## Chlorocebus sabaeus TPD52 like 2 (TPD52L2) [A0A0D9RVS2]

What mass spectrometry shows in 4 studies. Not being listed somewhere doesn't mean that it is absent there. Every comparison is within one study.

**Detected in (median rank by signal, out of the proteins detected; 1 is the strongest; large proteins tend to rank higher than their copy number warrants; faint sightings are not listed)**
• COS-7 cells; no. 760 of 7900 (1 study)
• Vero E6 cells; no. 690 of 5100 (2 studies, 280 to 1100)
• Vero E6 cells (Chlorocebus sabaeus with Severe acute respiratory syndrome coronavirus 2); no. 950 of 4400 (3 studies, 600 to 1200)